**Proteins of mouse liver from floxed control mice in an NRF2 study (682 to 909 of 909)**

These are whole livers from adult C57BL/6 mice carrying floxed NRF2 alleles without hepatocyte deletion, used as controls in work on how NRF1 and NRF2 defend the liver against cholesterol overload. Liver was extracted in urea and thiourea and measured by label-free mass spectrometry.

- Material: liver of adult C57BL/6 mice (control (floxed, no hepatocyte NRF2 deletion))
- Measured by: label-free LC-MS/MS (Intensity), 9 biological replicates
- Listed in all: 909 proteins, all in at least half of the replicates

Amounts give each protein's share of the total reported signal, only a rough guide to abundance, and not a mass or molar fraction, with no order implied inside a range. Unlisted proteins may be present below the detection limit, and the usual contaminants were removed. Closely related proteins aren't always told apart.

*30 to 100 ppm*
Kynurenine/alpha-aminoadipate aminotransferase, mitochondrial (Aadat); Alanine--tRNA ligase, cytoplasmic (Aars1); Acyl-CoA dehydrogenase family member 10 (Acad10); Acyl-coenzyme A thioesterase 13 (Acot13); ATPase family gene 2 protein homolog A (Afg2a/Katnal2); Alpha-2-HS-glycoprotein (Ahsg); Aminoacyl tRNA synthase complex-interacting multifunctional protein 1 (Aimp1); Fructose-bisphosphate aldolase A (Aldoa); Aminomethyltransferase, mitochondrial (Amt); Annexin A2 (Anxa2); Annexin A4 (Anxa4); Annexin A7 (Anxa7); Coatomer subunit delta (Arcn1); ADP-ribosylation factor 3 (Arf3/Arf1/Arf2); Actin-related protein 2/3 complex subunit 1B (Arpc1b); Actin-related protein 2/3 complex subunit 2 (Arpc2); Actin-related protein 2/3 complex subunit 3 (Arpc3); Bifunctional purine biosynthesis protein ATIC (Atic); Sodium/potassium-transporting ATPase subunit beta-1 (Atp1b1); Sarcoplasmic/endoplasmic reticulum calcium ATPase 2 (Atp2a2); B-cell receptor-associated protein 31 (Bcap31); Basigin (Bsg); Complement component 1 Q subcomponent-binding protein, mitochondrial (C1qbp); Cullin-associated NEDD8-dissociated protein 1 (Cand1); Adenylyl cyclase-associated protein 1 (Cap1).
T-complex protein 1 subunit eta (Cct7); Carboxylesterase 1C (Ces1c); Coiled-coil-helix-coiled-coil-helix domain-containing protein 2 (Chchd2); Coatomer subunit alpha (Copa); Coatomer subunit beta (Copb1); Coatomer subunit beta' (Copb2); Pro-cathepsin H (Ctsh); Cathepsin Z (Ctsz); Cytochrome P450 2C44 (Cyp2c23); Cytochrome P450 2C54 (Cyp2c54); Cytochrome P450 3A13 (Cyp3a13); Cytochrome P450 3A41 (Cyp3a41a); Protein DDI1 homolog 2 (Ddi2); Spliceosome RNA helicase Ddx39b (Ddx39b/Ddx39a); D-glutamate cyclase, mitochondrial (Dglucy); Aspartyl aminopeptidase (Dnpep); Dipeptidyl peptidase 4 (Dpp4); Ethylmalonyl-CoA decarboxylase (Echdc1); EH domain-containing protein 3 (Ehd3); Eukaryotic translation initiation factor 4 gamma 1 (Eif4g1); Endoplasmic reticulum resident protein 44 (Erp44); Oxaloacetate tautomerase FAHD1, mitochondrial (Fahd1); Fibrinogen beta chain (Fgb); FGGY carbohydrate kinase domain-containing protein (Fggy); Filamin-B (Flnb).
Flavin-containing monooxygenase 3 (Fmo3); Galactokinase (Galk1); Guanine nucleotide-binding protein G(I)/G(S)/G(T) subunit beta-2 (Gnb2/Gnb1); Glucosamine 6-phosphate N-acetyltransferase (Gnpnat1); Glycerol-3-phosphate dehydrogenase, mitochondrial (Gpd2); Phospholipid hydroperoxide glutathione peroxidase GPX4 (Gpx4); GrpE protein homolog 1, mitochondrial (Grpel1); Glutathione reductase, mitochondrial (Gsr); Glutathione S-transferase A1 (Gsta1/Gsta2); H-2 class I histocompatibility antigen, K-B alpha chain (H2-K1/H2-D1); High mobility group protein B1 (Hmgb1); Heterogeneous nuclear ribonucleoprotein A/B (Hnrnpab); Heterogeneous nuclear ribonucleoprotein D0 (Hnrnpd); Heterogeneous nuclear ribonucleoprotein H (Hnrnph1); Heterogeneous nuclear ribonucleoprotein L (Hnrnpl); Heterogeneous nuclear ribonucleoprotein M (Hnrnpm); Hemopexin (Hpx); Very-long-chain 3-oxoacyl-CoA reductase (Hsd17b12); Hydroxysteroid dehydrogenase-like protein 2 (Hsdl2); Isoamyl acetate-hydrolyzing esterase 1 homolog (Iah1); Isocitrate dehydrogenase [NAD] subunit alpha, mitochondrial (Idh3a); Isochorismatase domain-containing protein 1 (Isoc1); Lysine--tRNA ligase (Kars1); Kynurenine--oxoglutarate transaminase 1 (Kyat1); Mitochondrial proton/calcium exchanger protein (Letm1).
Prelamin-A/C (Lmna); Mannose-binding protein C (Mbl2); Monoglyceride lipase (Mgll); Large ribosomal subunit protein bL12m (Mrpl12); Asparagine--tRNA ligase, cytoplasmic (Nars1); NADH dehydrogenase [ubiquinone] 1 alpha subcomplex subunit 11 (Ndufa11); NADH dehydrogenase [ubiquinone] 1 alpha subcomplex subunit 6 (Ndufa6); NADH dehydrogenase [ubiquinone] 1 alpha subcomplex subunit 9, mitochondrial (Ndufa9); Acyl carrier protein, mitochondrial (Ndufab1); NADH dehydrogenase [ubiquinone] 1 beta subcomplex subunit 10 (Ndufb10); NADH dehydrogenase [ubiquinone] 1 beta subcomplex subunit 3 (Ndufb3); NADH dehydrogenase [ubiquinone] 1 beta subcomplex subunit 4 (Ndufb4); NADH dehydrogenase [ubiquinone] 1 beta subcomplex subunit 9 (Ndufb9); NADH dehydrogenase [ubiquinone] iron-sulfur protein 4, mitochondrial (Ndufs4); NADH dehydrogenase [ubiquinone] iron-sulfur protein 5 (Ndufs5); NADH dehydrogenase [ubiquinone] iron-sulfur protein 6, mitochondrial (Ndufs6); NADH dehydrogenase [ubiquinone] iron-sulfur protein 7, mitochondrial (Ndufs7); Nucleophosmin (Npm1); Nuclear pore complex protein Nup93 (Nup93); 5-oxoprolinase (Oplah); Poly(rC)-binding protein 2 (Pcbp2/Pcbp3); Ethanolamine-phosphate cytidylyltransferase (Pcyt2); Protein disulfide-isomerase A5 (Pdia5); 6-phosphogluconolactonase (Pgls); Pyridoxal phosphate homeostasis protein (Plpbp).
Serum paraoxonase/lactonase 3 (Pon3); Inorganic pyrophosphatase 2, mitochondrial (Ppa2); Serine/threonine-protein phosphatase 2A 65 kDa regulatory subunit A alpha isoform (Ppp2r1a); Proteasome subunit beta type-3 (Psmb3); Proteasome subunit beta type-5 (Psmb5); Proteasome subunit beta type-6 (Psmb6); Proteasome subunit beta type-7 (Psmb7); 26S proteasome non-ATPase regulatory subunit 12 (Psmd12); 26S proteasome non-ATPase regulatory subunit 13 (Psmd13); Polypyrimidine tract-binding protein 1 (Ptbp1); N-acetyltaurine hydrolase (Pter); Prostaglandin reductase-3 (Ptgr3); Ras-related protein Rab-11B (Rab11b/Rab11a); Ras-related protein Rab-1B (Rab1b); Ras-related C3 botulinum toxin substrate 1 (Rac1); Retinol dehydrogenase 16 (Rdh16); Transforming protein RhoA (Rhoa/Rhoc); Regulator of microtubule dynamics protein 3 (Rmdn3); Large ribosomal subunit protein uL29 (Rpl35); Large ribosomal subunit protein eL43 (Rpl37a); Small ribosomal subunit protein eS10 (Rps10); Small ribosomal subunit protein uS17 (Rps11); RNA-splicing ligase RtcB homolog (Rtcb); Secernin-2 (Scrn2); Vesicle-trafficking protein SEC22b (Sec22b).
SERPINE1 mRNA-binding protein 1 (Serbp1); Splicing factor, proline- and glutamine-rich (Sfpq); Sideroflexin-1 (Sfxn1); Mitochondrial 2-oxoglutarate/malate carrier protein (Slc25a11); Mitochondrial glutamate carrier 1 (Slc25a22); Spectrin alpha chain, non-erythrocytic 1 (Sptan1); Sulfide:quinone oxidoreductase, mitochondrial (Sqor); Hsc70-interacting protein (St13); Tryptophan 2,3-dioxygenase (Tdo2); Threonine synthase-like 2 (Thnsl2); Thyroid hormone-inducible hepatic protein (Thrsp); Thiopurine S-methyltransferase (Tpmt); Tripeptidyl-peptidase 1 (Tpp1); Tubulin beta-5 chain (Tubb5); Thioredoxin domain-containing protein 5 (Txndc5); Ubiquitin-conjugating enzyme E2 variant 2 (Ube2v2/Ube2v1); Vinculin (Vcl); 14-3-3 protein theta (Ywhaq).

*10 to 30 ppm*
Isobutyryl-CoA dehydrogenase, mitochondrial (Acad8); Complex I assembly factor ACAD9, mitochondrial (Acad9); Aminoacylase-1 (Acy1); Aldo-keto reductase family 1 member B1 (Akr1b1); Aminopeptidase N (Anpep); AP-2 complex subunit beta (Ap2b1); Apolipoprotein B-100 (Apob); ATPase family AAA domain-containing protein 3A (Atad3a); Atlastin-3 (Atl3); Beta-2-microglobulin (B2m); Carbonic anhydrase 5A, mitochondrial (Ca5a); Caprin-1 (Caprin1); F-actin-capping protein subunit beta (Capzb); MICOS complex subunit Mic19 (Chchd3); ATP-dependent Clp protease proteolytic subunit, mitochondrial (Clpp); Citramalyl-CoA lyase, mitochondrial (Clybl); Coatomer subunit gamma-1 (Copg1); Catenin alpha-1 (Ctnna1); Aromatic-L-amino-acid decarboxylase (Ddc); Deoxyribose-phosphate aldolase (Dera); Dipeptidyl peptidase 3 (Dpp3); Epidermal growth factor receptor (Egfr); Eukaryotic translation initiation factor 3 subunit A (Eif3a); Eukaryotic translation initiation factor 3 subunit D (Eif3d); Endoplasmic reticulum aminopeptidase 1 (Erap1); Eukaryotic peptide chain release factor subunit 1 (Etf1).
Phenylalanine--tRNA ligase alpha subunit (Farsa); Mitochondrial fission 1 protein (Fis1); Peptidyl-prolyl cis-trans isomerase FKBP1A (Fkbp1a); Peptidyl-prolyl cis-trans isomerase FKBP2 (Fkbp2); Peptidyl-prolyl cis-trans isomerase FKBP4 (Fkbp4); RNA-binding protein FUS (Fus); Glutaredoxin-1 (Glrx); Glutaredoxin-3 (Glrx3); Glycerate kinase (Glyctk); Glutathione S-transferase A4 (Gsta4); 2-Hydroxyacid oxidase 1 (Hao1); Hepatoma-derived growth factor (Hdgf); Heterogeneous nuclear ribonucleoprotein A0 (Hnrnpa0); Hypoxanthine-guanine phosphoribosyltransferase (Hprt1); Isoleucine--tRNA ligase, mitochondrial (Iars2); Insulin-degrading enzyme (Ide); Integrin beta-1 (Itgb1); Iodotyrosine deiodinase 1 (Iyd); Importin subunit beta-1 (Kpnb1); LIM and SH3 domain protein 1 (Lasp1); ADP-ribose glycohydrolase MACROD1 (Macrod1); Mitochondrial antiviral-signaling protein (Mavs); Multiple coagulation factor deficiency protein 2 homolog (Mcfd2); Mannosyl-oligosaccharide glucosidase (Mogs); S-methyl-5'-thioadenosine phosphorylase (Mtap); NADH dehydrogenase [ubiquinone] 1 alpha subcomplex subunit 5 (Ndufa5).
NADH dehydrogenase [ubiquinone] 1 beta subcomplex subunit 1 (Ndufb1); NADH dehydrogenase [ubiquinone] iron-sulfur protein 8, mitochondrial (Ndufs8); Na(+)/H(+) exchange regulatory cofactor NHE-RF1 (Nherf1); Acyl-coenzyme A diphosphatase NUDT19 (Nudt19); Obg-like ATPase 1 (Ola1); Pyruvate kinase PKM (Pkm); Phosphomannomutase 2 (Pmm2); Serine/threonine-protein phosphatase 2A catalytic subunit alpha isoform (Ppp2ca/Ppp2cb); Ribose-phosphate pyrophosphokinase 1 (Prps1/Prps2); 26S proteasome regulatory subunit 6A (Psmc3); 26S proteasome regulatory subunit 8 (Psmc5); 26S proteasome non-ATPase regulatory subunit 6 (Psmd6); 26S proteasome non-ATPase regulatory subunit 8 (Psmd8); Transcriptional activator protein Pur-alpha (Pura); Peroxisomal membrane protein 2 (Pxmp2); Protein C19orf12 homolog (Q8WUR0); Ras-related protein Rab-2A (Rab2a/Rab2b); Ras-related protein Rab-7a (Rab7a); UV excision repair protein RAD23 homolog B (Rad23b); Regulator of microtubule dynamics protein 1 (Rmdn1); Large ribosomal subunit protein eL34 (Rpl34); Phosphatidylinositol-3-phosphatase SAC1 (Sacm1l); Sorting and assembly machinery component 50 homolog (Samm50); Lysosome membrane protein 2 (Scarb2); Protein transport protein Sec31A (Sec31a); Protein SET (Set).
Spectrin beta chain, non-erythrocytic 1 (Sptbn1); Serine/arginine-rich splicing factor 3 (Srsf3); Transgelin-2 (Tagln2); Thioredoxin domain-containing protein 17 (Txndc17); Thioredoxin-like protein 1 (Txnl1); UDP-glucuronosyltransferase 1A9 (Ugt1a9/Ugt1a7/Ugt1a2); 14-3-3 protein eta (Ywhah).